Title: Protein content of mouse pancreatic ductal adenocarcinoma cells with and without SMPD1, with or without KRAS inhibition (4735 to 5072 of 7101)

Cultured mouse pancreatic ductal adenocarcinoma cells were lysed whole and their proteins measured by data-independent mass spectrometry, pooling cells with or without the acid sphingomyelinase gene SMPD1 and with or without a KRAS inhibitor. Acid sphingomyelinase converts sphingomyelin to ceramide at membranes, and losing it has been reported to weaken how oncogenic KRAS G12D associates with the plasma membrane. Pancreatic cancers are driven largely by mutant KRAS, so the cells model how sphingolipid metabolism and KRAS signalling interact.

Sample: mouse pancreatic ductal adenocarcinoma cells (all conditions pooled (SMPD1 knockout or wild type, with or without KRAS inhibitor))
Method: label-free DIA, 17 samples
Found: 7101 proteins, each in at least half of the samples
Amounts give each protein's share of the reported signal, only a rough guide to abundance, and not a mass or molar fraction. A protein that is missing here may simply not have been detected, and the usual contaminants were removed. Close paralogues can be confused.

Retinitis pigmentosa 9 protein homolog (rp9): 8.4 ppm; IgE-binding protein (Iap): 8.4 ppm; Methylglutaconyl-CoA hydratase, mitochondrial (Auh): 8.4 ppm; Glucosamine 6-phosphate N-acetyltransferase (Gnpnat1): 8.4 ppm; Interleukin-1 receptor type 1 (Il1r1): 8.4 ppm, detected in 13 of 17; Serine/threonine-protein phosphatase 6 regulatory subunit 2 (Ppp6r2): 8.4 ppm; Inositol polyphosphate 5-phosphatase K (Inpp5k): 8.4 ppm; HAUS augmin-like complex, subunit 6 (Haus6): 8.4 ppm; Semaphorin-3E (Sema3e): 8.4 ppm; Rho GTPase-activating protein 18 (Arhgap18): 8.4 ppm; UPF0688 protein C1orf174 homolog (Q80WR5): 8.3 ppm; Extracellular matrix protein 1 (Ecm1): 8.3 ppm; Isoform of O55047, Tousled-like kinase 2 (Arabidopsis) (Tlk2): 8.3 ppm; Glioma pathogenesis-related protein 1 (Glipr1): 8.3 ppm; Nuclear receptor 2C2-associated protein (Nr2c2ap): 8.3 ppm; Late secretory pathway protein AVL9 homolog (Avl9): 8.3 ppm; Rho GTPase-activating protein 22 (Arhgap22): 8.3 ppm; Transcription intermediary factor 1-alpha (Trim24): 8.3 ppm; Isoform of Q9WU00, Nrf1 protein (Nrf1): 8.3 ppm; Coiled-coil domain-containing protein 167 (Ccdc167): 8.3 ppm; TGF-beta-activated kinase 1 and MAP3K7-binding protein 1 (Tab1): 8.3 ppm; DNA-directed RNA polymerase I subunit RPA2 (Polr1b): 8.3 ppm.
Pleckstrin homology domain containing, family A member 5 (Plekha5): 8.3 ppm; Alpha-methylacyl-CoA racemase (Amacr): 8.3 ppm; Thrombospondin type-1 domain-containing protein 4 (Thsd4): 8.3 ppm; Gem-associated protein 6 (Gemin6): 8.2 ppm; Beta-secretase 1 (Bace1): 8.2 ppm; Tissue alpha-L-fucosidase (Fuca1): 8.2 ppm; G patch domain-containing protein 1 (Gpatch1): 8.2 ppm; Transmembrane protein 94 (Tmem94): 8.2 ppm; GTPase Era, mitochondrial (Eral1): 8.2 ppm; Cullin-4A (Cul4a): 8.2 ppm; Phosphatidylserine synthase 2 (Ptdss2): 8.2 ppm; Chloride channel accessory 3B (Clca3b): 8.2 ppm; Isoform of Q8C1Z8, tRNA methyltransferase 10 homolog A (Trmt10a): 8.2 ppm; Isoform of Q6F3F9, Adhesion G protein-coupled receptor G6 (Adgrg6): 8.2 ppm; Alpha-ketoglutarate-dependent dioxygenase FTO (Fto): 8.2 ppm; Isoform of Q8BWT5, Disco interacting protein 2 homolog A (Dip2a): 8.2 ppm; Oxysterol-binding protein-related protein 11 (Osbpl11): 8.2 ppm; Zinc finger protein 787 (Znf787): 8.2 ppm; Dynactin subunit 5 (Dctn5): 8.2 ppm; EEF1A lysine methyltransferase 2 (Eef1akmt2): 8.2 ppm; p53 and DNA damage-regulated protein 1 (Pdrg1): 8.2 ppm; Phospholipid scramblase 2 (Plscr2): 8.2 ppm.
H-2 class I histocompatibility antigen, K-B alpha chain (H2-K1): 8.2 ppm; DnaJ homolog subfamily C member 16 (Dnajc16): 8.2 ppm; Lysine-specific demethylase 3B (Kdm3b): 8.2 ppm; Rho GTPase-activating protein 12 (Arhgap12): 8.2 ppm; DNA-directed RNA polymerase I subunit RPA49 (Polr1e): 8.2 ppm; Integrator complex subunit 14 (Ints14): 8.1 ppm; Bromodomain-containing protein 8 (Brd8): 8.1 ppm; Mediator of RNA polymerase II transcription subunit 16 (Med16): 8.1 ppm; Non-receptor tyrosine-protein kinase TYK2 (Tyk2): 8.1 ppm; Nuclear receptor-binding factor 2 (Nrbf2): 8.1 ppm; DEP domain-containing protein 7 (Depdc7): 8.1 ppm; Cyclin-dependent kinase 4 inhibitor C (Cdkn2c): 8.1 ppm; KIF-binding protein (Kifbp): 8.1 ppm; Dol-P-Man:Man(5)GlcNAc(2)-PP-Dol alpha-1,3-mannosyltransferase (Alg3): 8.1 ppm; Trinucleotide repeat-containing gene 6A protein (Tnrc6a): 8.1 ppm; Gigaxonin (Gan): 8.1 ppm; Triple functional domain protein (Trio): 8.1 ppm; CST complex subunit CTC1 (Ctc1): 8.1 ppm; 1,4-alpha-glucan-branching enzyme (Gbe1): 8.1 ppm; E3 ubiquitin-protein ligase UBR1 (Ubr1): 8.1 ppm; Histone-lysine N-methyltransferase SETDB1 (Setdb1): 8.1 ppm; Solute carrier family 22 member 18 (Slc67a1): 8.1 ppm.
Long-chain fatty acid transport protein 4 (Slc27a4): 8.1 ppm; Protein FAM117B (Fam117b): 8 ppm; Serine/threonine-protein kinase 10 (Stk10): 8 ppm; Helicase-like transcription factor (Hltf): 8 ppm, detected in 16 of 17; Histone acetyltransferase KAT7 (Kat7): 8 ppm; Tryptophan--tRNA ligase, mitochondrial (Wars2): 8 ppm; Pleckstrin homology domain-containing family B member 2 (Plekhb2): 8 ppm; Krueppel-like factor 13 (Klf13): 8 ppm; Protein phosphatase 1 regulatory subunit 21 (Ppp1r21): 8 ppm; Protein-tyrosine kinase 2-beta (Ptk2b): 8 ppm; Transforming acidic coiled-coil-containing protein 3 (Tacc3): 8 ppm, detected in 16 of 17; Small integral membrane protein 7 (Smim7): 8 ppm; Isoform of Q8CIC2, Nucleoporin like 2 (Nupl2): 8 ppm; DNA polymerase epsilon subunit 4 (Pole4): 8 ppm; Protein GPR108 (Gpr108): 7.9 ppm; Proline-rich protein 12 (Prr12): 7.9 ppm; Isoform of Q925E7, Serine/threonine-protein phosphatase 2A 55 kDa regulatory subunit B (Ppp2r2d): 7.9 ppm; Ubiquinone biosynthesis protein COQ4 homolog, mitochondrial (Coq4): 7.9 ppm; Rapamycin-insensitive companion of mTOR (Rictor): 7.9 ppm; Ubiquitin carboxyl-terminal hydrolase CYLD (Cyld): 7.9 ppm; Ubiquitin-conjugating enzyme E2 Q1 (Ube2q1): 7.9 ppm; FH2 domain-containing protein 1 (Fhdc1): 7.9 ppm, detected in 16 of 17.
Ubiquinone biosynthesis O-methyltransferase, mitochondrial (Coq3): 7.9 ppm; Inner centromere protein (Incenp): 7.9 ppm; Vacuolar fusion protein CCZ1 homolog (Ccz1): 7.9 ppm; Elongator complex protein 6 (Elp6): 7.9 ppm; Mitochondrial mRNA pseudouridine synthase Rpusd3 (Rpusd3): 7.9 ppm; M-phase phosphoprotein 8 (Mphosph8): 7.9 ppm; Partitioning defective 3 homolog (Pard3): 7.9 ppm; RISC-loading complex subunit TARBP2 (Tarbp2): 7.9 ppm; Propionyl-CoA carboxylase alpha chain, mitochondrial (Pcca): 7.9 ppm; Torsin-2A (Tor2a): 7.9 ppm; Splicing factor YJU2 (Yju2): 7.8 ppm; Probable JmjC domain-containing histone demethylation protein 2C (Jmjd1c): 7.8 ppm; Histone-lysine N-methyltransferase SMYD3 (Smyd3): 7.8 ppm; Splicing factor, suppressor of white-apricot homolog (Sfswap): 7.8 ppm; PHD finger protein 10 (Phf10): 7.8 ppm; Conserved oligomeric Golgi complex subunit 1 (Cog1): 7.7 ppm; General transcription factor IIH subunit 2 (Gtf2h2): 7.7 ppm, detected in 16 of 17; Histone-lysine N-methyltransferase MECOM (Mecom): 7.7 ppm; Isoform of Q9Z2V6, Histone deacetylase (Hdac5): 7.7 ppm, detected in 11 of 17; Kinesin-like protein KIF12 (Kif12): 7.7 ppm, detected in 12 of 17; Carbonic anhydrase 2 (Ca2): 7.7 ppm; CST complex subunit TEN1 (Ten1): 7.7 ppm.
Gamma-glutamylaminecyclotransferase (Ggact): 7.7 ppm; CCAAT/enhancer-binding protein beta (Cebpb): 7.7 ppm; E3 ubiquitin-protein ligase BRE1B (Rnf40): 7.7 ppm; Solute carrier family 12 member 6 (Slc12a6): 7.7 ppm; Ribonuclease P protein subunit p20 (Pop7): 7.7 ppm; Nucleus accumbens-associated protein 1 (Nacc1): 7.7 ppm; Histone-lysine N-methyltransferase SETD7 (Setd7): 7.7 ppm; Transcription factor ETV6 (Etv6): 7.7 ppm; Phosphatidylinositol 4-phosphate 5-kinase type-1 alpha (Pip5k1a): 7.7 ppm; DNA fragmentation factor subunit alpha (Dffa): 7.7 ppm; Cell division cycle protein 27 homolog (Cdc27): 7.7 ppm; Poly(A) RNA polymerase, mitochondrial (Mtpap): 7.7 ppm; KxDL motif-containing protein 1 (Kxd1): 7.7 ppm; Spermatogenesis-defective protein 39 homolog (Vipas39): 7.7 ppm; Isoform of P35441, Thrombospondin 1 (Thbs1): 7.7 ppm; Galectin-8 (Lgals8): 7.7 ppm; E3 ubiquitin-protein ligase AMFR (Amfr): 7.7 ppm; Zinc finger HIT domain-containing protein 3 (Znhit3): 7.6 ppm; Dual specificity mitogen-activated protein kinase kinase 3 (Map2k3): 7.6 ppm; Conserved oligomeric Golgi complex subunit 5 (Cog5): 7.6 ppm; Transcription cofactor vestigial-like protein 4 (Vgll4): 7.6 ppm; Protein arginine N-methyltransferase 7 (Prmt7): 7.6 ppm.
Phosphoinositide 3-kinase regulatory subunit 4 (Pik3r4): 7.6 ppm; PAN2-PAN3 deadenylation complex subunit Pan3 (Pan3): 7.6 ppm; Prolyl 3-hydroxylase 2 (P3h2): 7.6 ppm, detected in 15 of 17; E3 ubiquitin-protein ligase RNF130 (Rnf130): 7.6 ppm; Isoform of Q8R3I3, Conserved oligomeric Golgi complex subunit 6 (Cog6): 7.6 ppm; Pygopus 2 (Pygo2): 7.6 ppm; Mitochondrial translation release factor in rescue (Mtrfr): 7.6 ppm, detected in 16 of 17; ER degradation-enhancing alpha-mannosidase-like protein 3 (Edem3): 7.6 ppm; Cystine/glutamate transporter (Slc7a11): 7.6 ppm, detected in 14 of 17; Protein NipSnap homolog 3B (Nipsnap3b): 7.6 ppm; Leucine zipper transcription factor-like protein 1 (Lztfl1): 7.6 ppm; Glutamyl-tRNA(Gln) amidotransferase subunit C, mitochondrial (Gatc): 7.6 ppm; Transmembrane protein 106A (Tmem106a): 7.6 ppm; E3 ubiquitin-protein ligase MGRN1 (Mgrn1): 7.6 ppm; N-acylneuraminate-9-phosphatase (Nanp): 7.6 ppm; ADP-ribosylation factor-binding protein GGA2 (Gga2): 7.6 ppm; Supervillin (Svil): 7.5 ppm; T-complex protein 11-like protein 1 (Tcp11l1): 7.5 ppm; Interferon-activable protein 211 (Ifi211): 7.5 ppm; Sodium- and chloride-dependent creatine transporter 1 (Slc6a8): 7.5 ppm; Interferon-related developmental regulator 2 (Ifrd2): 7.5 ppm; Putative RNA-binding protein 15B (Rbm15b): 7.5 ppm, detected in 16 of 17.
DNA replication complex GINS protein PSF2 (Gins2): 7.5 ppm, detected in 16 of 17; Krueppel-like factor 4 (Klf4): 7.5 ppm; Isoform of Q8BWU5, tRNA N6-adenosine threonylcarbamoyltransferase (Osgep): 7.5 ppm; WD repeat domain 20 (Wdr20): 7.5 ppm; Anillin (Anln): 7.5 ppm; Dehydrogenase/reductase SDR family member 13 (Dhrs13): 7.5 ppm; Multiple PDZ domain protein (Mpdz): 7.5 ppm; Histone-lysine N-methyltransferase SETD1A (Setd1a): 7.5 ppm; Ubiquitin carboxyl-terminal hydrolase 24 (Usp24): 7.5 ppm; Serine/threonine-protein kinase 4 (Stk4): 7.5 ppm; 1-acyl-sn-glycerol-3-phosphate acyltransferase beta (Agpat2): 7.5 ppm; Trafficking protein particle complex 8 (Trappc8): 7.4 ppm; Atrophin-1 (Atn1): 7.4 ppm; Rho-related GTP-binding protein RhoD (Rhod): 7.4 ppm; Intraflagellar transport protein 43 homolog (Ift43): 7.4 ppm; Ephrin type-A receptor 7 (Epha7): 7.4 ppm; Glucosamine-6-phosphate deaminase 1 (Gnpda1): 7.4 ppm; Mth938 domain-containing protein (Aamdc): 7.4 ppm; UDP-glucuronic acid decarboxylase 1 (Uxs1): 7.4 ppm; Integrator complex subunit 5 (Ints5): 7.4 ppm; High affinity copper uptake protein 1 (Slc31a1): 7.4 ppm; Ankyrin repeat domain-containing protein 54 (Ankrd54): 7.4 ppm.
Tudor domain-containing protein 3 (Tdrd3): 7.4 ppm; Phosphoinositide 3-kinase adapter protein 1 (Pik3ap1): 7.4 ppm; Vascular endothelial growth factor A, long form (Vegfa): 7.4 ppm; F-box/WD repeat-containing protein 11 (Fbxw11): 7.4 ppm; Oxidoreductase-like domain-containing protein 1 (Oxld1): 7.4 ppm; Y+L amino acid transporter 1 (Slc7a7): 7.4 ppm; Thioredoxin reductase 2, mitochondrial (Txnrd2): 7.4 ppm, detected in 15 of 17; Ankyrin-3 (Ank3): 7.4 ppm; Isoform of Q2PFD7, Pleckstrin and Sec7 domain containing 3 (Psd3): 7.4 ppm; GA-binding protein subunit beta-2 (Gabpb2): 7.4 ppm; WD repeat-containing protein 37 (Wdr37): 7.4 ppm; Retinal rod rhodopsin-sensitive cGMP 3',5'-cyclic phosphodiesterase subunit delta (Pde6d): 7.4 ppm; Exportin-6 (Xpo6): 7.4 ppm; Arf-GAP with SH3 domain, ANK repeat and PH domain-containing protein 1 (Asap1): 7.4 ppm; Single-strand selective monofunctional uracil DNA glycosylase (Smug1): 7.3 ppm; Lysosomal membrane ascorbate-dependent ferrireductase CYB561A3 (Cyb561a3): 7.3 ppm; ADP-ribosylation factor-like protein 6 (Arl6): 7.3 ppm; Phosphatidylinositol 5-phosphate 4-kinase type-2 alpha (Pip4k2a): 7.3 ppm; Low density lipoprotein receptor adapter protein 1 (Ldlrap1): 7.3 ppm; Dedicator of cytokinesis protein 4 (Dock4): 7.3 ppm, detected in 16 of 17; Isoform of Q3UTQ8, Cyclin-dependent kinase-like 5 (Cdkl5): 7.3 ppm; Protein FMC1 homolog (Fmc1): 7.3 ppm.
Flt3-interacting zinc finger protein 1 (Fiz1): 7.3 ppm; M-phase-specific PLK1-interacting protein (Mplkip): 7.3 ppm; DNA damage-regulated autophagy modulator protein 2 (Dram2): 7.3 ppm; RNA helicase (Dhx38): 7.3 ppm; Cytotoxic granule associated RNA binding protein TIA1 (Tia1): 7.3 ppm; SWI/SNF-related matrix-associated actin-dependent regulator of chromatin subfamily A-like protein 1 (Smarcal1): 7.3 ppm; Acyl-CoA dehydrogenase family member 11 (Acad11): 7.3 ppm; Transcription factor Jun (Jun): 7.3 ppm; Engulfment and cell motility protein 2 (Elmo2): 7.3 ppm; AP-1 complex subunit gamma-like 2 (Ap1g2): 7.3 ppm; Isoform of Q921Z5, Tumor necrosis factor, alpha-induced protein 8 (Tnfaip8): 7.2 ppm; Complement C4-B (C4b): 7.2 ppm, detected in 10 of 17; Histone H3.3C (H3-5/H3-3a): 7.2 ppm, detected in 15 of 17; Serine/threonine-protein phosphatase 6 regulatory ankyrin repeat subunit A (Ankrd28): 7.2 ppm; LIM domain-containing protein ajuba (Ajuba): 7.2 ppm; Ethanolamine kinase 1 (Etnk1): 7.2 ppm; BRISC complex subunit Abraxas 2 (Abraxas2): 7.2 ppm; Dihydroorotate dehydrogenase (quinone), mitochondrial (Dhodh): 7.2 ppm; ADP-ribosylation factor-like protein 5A (Arl5a): 7.2 ppm; Phosphatidylinositol 3,4,5-trisphosphate 3-phosphatase and dual-specificity protein phosphatase PTEN (Pten): 7.2 ppm; DNA replication complex GINS protein PSF3 (Gins3): 7.2 ppm; Translation initiation factor IF-3, mitochondrial (Mtif3): 7.2 ppm.
Pleckstrin homology-like domain family B member 1 (Phldb1): 7.2 ppm; Formylglycine-generating enzyme (Sumf1): 7.2 ppm; Uncharacterized protein C6orf47 homolog (D17h6s53e): 7.2 ppm; Beta-1,3-galactosyl-O-glycosyl-glycoprotein beta-1,6-N-acetylglucosaminyltransferase (Gcnt1): 7.1 ppm; Serine/threonine-protein kinase SMG1 (Smg1): 7.1 ppm; 2-oxoisovalerate dehydrogenase subunit beta, mitochondrial (Bckdhb): 7.1 ppm; E3 ubiquitin-protein ligase RMND5A (Rmnd5a): 7.1 ppm; Trafficking protein particle complex subunit 13 (Trappc13): 7.1 ppm; Tetraspanin-9 (Tspan9): 7.1 ppm; Rho guanine nucleotide exchange factor 17 (Arhgef17): 7.1 ppm; ATPase WRNIP1 (Wrnip1): 7.1 ppm, detected in 16 of 17; Prolyl-tRNA synthetase associated domain-containing protein 1 (Prorsd1): 7.1 ppm; Male-specific lethal 1 homolog (Msl1): 7.1 ppm; Carnitine O-acetyltransferase (Crat): 7.1 ppm; CXXC-type zinc finger protein 1 (Cxxc1): 7.1 ppm; Isoform of O54781, Serine/arginine-rich protein specific kinase 2 (Srpk2): 7.1 ppm; Zinc transporter 6 (Slc30a6): 7.1 ppm; Isoform of E9Q1A5, Zinc finger protein 384 (Zfp384): 7.1 ppm; Metal transporter CNNM3 (Cnnm3): 7.1 ppm; Histone-lysine N-methyltransferase EZH2 (Ezh2): 7.1 ppm; Phospholipid-transporting ATPase IF (Atp11b): 7.1 ppm; Isoform of E9Q735, Ubiquitin conjugation factor E4 (Ube4a): 7.1 ppm.
Beta-1,4-glucuronyltransferase 1 (B4gat1): 7.1 ppm; FK506-binding protein-like (Fkbpl): 7.1 ppm; Serine/threonine-protein kinase 38-like (Stk38l): 7.1 ppm; Ubiquitin-associated protein 1 (Ubap1): 7.1 ppm; Zinc finger and BTB domain-containing protein 7A (Zbtb7a): 7 ppm; Syntaxin-18 (Stx18): 7 ppm; Cysteine-rich motor neuron 1 protein (Crim1): 7 ppm; Mid1-interacting protein 1 (Mid1ip1): 7 ppm; General transcription and DNA repair factor IIH helicase/translocase subunit XPB (Ercc3): 7 ppm, detected in 15 of 17; C2 domain-containing protein 5 (C2cd5): 7 ppm; HAUS augmin-like complex subunit 3 (Haus3): 7 ppm; Tubulin-specific chaperone cofactor E-like protein (Tbcel): 7 ppm; Spondin-2 (Spon2): 7 ppm; Integrator complex subunit 4 (Ints4): 7 ppm; Protein zwilch homolog (Zwilch): 7 ppm; Claudin-12 (Cldn12): 7 ppm; RNA-binding protein 34 (Rbm34): 7 ppm; Tyrosine-protein phosphatase non-receptor type 9 (Ptpn9): 7 ppm; Thiamine-triphosphatase (Thtpa): 7 ppm; Alpha/beta hydrolase domain-containing protein 17A (Abhd17a): 7 ppm; Fructose-1,6-bisphosphatase isozyme 2 (Fbp2): 7 ppm; Isoform of Q5SVP0, RIKEN cDNA 9930111J21 gene 2 (9930111J21Rik2): 7 ppm.
Ral GTPase-activating protein subunit alpha-2 (Ralgapa2): 7 ppm; Inosine-5'-monophosphate dehydrogenase 1 (Impdh1): 7 ppm; GDP-fucose protein O-fucosyltransferase 4 (Fut11): 6.9 ppm; Isochorismatase domain-containing protein 2A (Isoc2a): 6.9 ppm; Nucleolar GTP-binding protein 2 (Gnl2): 6.9 ppm; Proteinase-activated receptor 2 (F2rl1): 6.9 ppm; Protein timeless homolog (Timeless): 6.9 ppm; COMM domain-containing protein 7 (Commd7): 6.9 ppm; Mitochondrial potassium channel ATP-binding subunit (Abcb8): 6.9 ppm; MAP3K12-binding inhibitory protein 1 (Mbip): 6.9 ppm; Zinc finger and SCAN domain-containing protein 26 (Zscan26): 6.9 ppm; Beclin-1 (Becn1): 6.9 ppm; EF-hand calcium-binding domain-containing protein 14 (Efcab14): 6.9 ppm, detected in 16 of 17; GEM-interacting protein (Gmip): 6.9 ppm; H/ACA ribonucleoprotein complex non-core subunit NAF1 (Naf1): 6.9 ppm; Isoform of O88351, IkappaB kinase (Ikbkb): 6.9 ppm; Ribosome biogenesis protein NSA2 homolog (Nsa2): 6.9 ppm; Arginine-glutamic acid dipeptide repeats protein (Rere): 6.9 ppm; F-box only protein 2 (Fbxo2): 6.9 ppm; PCNA-associated factor (Pclaf): 6.9 ppm; Arf-GAP with coiled-coil, ANK repeat and PH domain-containing protein 2 (Acap2): 6.9 ppm; Solute carrier family 22 member 23 (Slc22a23): 6.9 ppm.
Protein GPR107 (Gpr107): 6.9 ppm; Mesoderm induction early response protein 1 (Mier1): 6.9 ppm; Protein Hook homolog 3 (Hook3): 6.8 ppm; Transcription factor SOX-4 (Sox4): 6.8 ppm; RNA helicase (Dhx16): 6.8 ppm; Ubiquinol-cytochrome c reductase complex assembly factor 1 (Uqcc1): 6.8 ppm; Pleckstrin homology domain-containing family F member 2 (Plekhf2): 6.8 ppm; EH domain-containing protein 3 (Ehd3): 6.8 ppm; V-type proton ATPase 116 kDa subunit a 2 (Atp6v0a2): 6.8 ppm; Alpha-ketoglutarate-dependent dioxygenase alkB homolog 7, mitochondrial (Alkbh7): 6.8 ppm; Isoform of B1AZA5, Transmembrane protein 245 (Tmem245): 6.8 ppm; BCL2/adenovirus E1B 19 kDa protein-interacting protein 2 (Bnip2): 6.8 ppm; Solute carrier family 49 member 4 (Slc49a4): 6.8 ppm; Glucocorticoid receptor (Nr3c1): 6.8 ppm; Glutaminase liver isoform, mitochondrial (Gls2): 6.8 ppm, detected in 16 of 17; FAST kinase domain-containing protein 2, mitochondrial (Fastkd2): 6.7 ppm; Protein arginine N-methyltransferase 6 (Prmt6): 6.7 ppm; Synaptosomal-associated protein 47 (Snap47): 6.7 ppm; AN1-type zinc finger protein 2B (Zfand2b): 6.7 ppm; Kinesin-like protein KIF20B (Kif20b): 6.7 ppm; Coiled-coil domain-containing protein R3HCC1L (R3hcc1l): 6.7 ppm; Misshapen-like kinase 1 (Mink1): 6.7 ppm.
Isoform of Q924T3, X-ray repair complementing defective repair in Chinese hamster cells 4 (Xrcc4): 6.7 ppm; Receptor-type tyrosine-protein phosphatase S (Ptprs): 6.7 ppm; NEDD4 family-interacting protein 2 (Ndfip2): 6.7 ppm; Phosphatidylcholine:ceramide cholinephosphotransferase 2 (Sgms2): 6.7 ppm; Phospholipase D2 (Pld2): 6.7 ppm; Isoform of Q8K2Z2, Pre-mRNA processing factor 39 (Prpf39): 6.7 ppm; TraB domain-containing protein (Trabd): 6.7 ppm, detected in 16 of 17; PDZ and LIM domain protein 2 (Pdlim2): 6.7 ppm; Choline/ethanolamine kinase (Chkb): 6.7 ppm; Ras-related protein Rab-8B (Rab8b): 6.7 ppm; Max-binding protein MNT (Mnt): 6.7 ppm; Sin3 histone deacetylase corepressor complex component SDS3 (Suds3): 6.7 ppm; WD repeat domain phosphoinositide-interacting protein 4 (Wdr45): 6.7 ppm; Isoform of E9QAP7, TATA-box binding protein associated factor 4 (Taf4): 6.7 ppm; Zinc finger MIZ domain-containing protein 1 (Zmiz1): 6.7 ppm; Isoform of Q8R366, Immunoglobulin superfamily, member 8 (Igsf8): 6.6 ppm; Methionine--tRNA ligase, mitochondrial (Mars2): 6.6 ppm; SWI/SNF-related matrix-associated actin-dependent regulator of chromatin subfamily D member 1 (Smarcd1): 6.6 ppm; Aldehyde dehydrogenase, cytosolic 1 (Aldh1a7): 6.6 ppm, detected in 13 of 17; Acyl-coenzyme A diphosphatase FITM2 (Fitm2): 6.6 ppm; SIN3-HDAC complex-associated factor (Sinhcaf): 6.6 ppm, detected in 16 of 17; Uncharacterized protein C1orf198 homolog (Q8C3W1): 6.6 ppm.
Kinesin-associated protein 3 (Kifap3): 6.6 ppm; Dyslexia-associated protein KIAA0319-like protein (Kiaa0319l): 6.6 ppm; U2 small nuclear ribonucleoprotein auxiliary factor 35 kDa subunit-related protein 2-like (Zrsr2-ps1): 6.6 ppm; Adenylosuccinate synthetase isozyme 1 (Adss1): 6.6 ppm; Dimethyladenosine transferase 1, mitochondrial (Tfb1m): 6.6 ppm, detected in 16 of 17; von Willebrand factor A domain-containing protein 8 (Vwa8): 6.6 ppm; Mitochondrial peptide methionine sulfoxide reductase (Msra): 6.6 ppm; NADH dehydrogenase [ubiquinone] 1 alpha subcomplex assembly factor 4 (Ndufaf4): 6.6 ppm.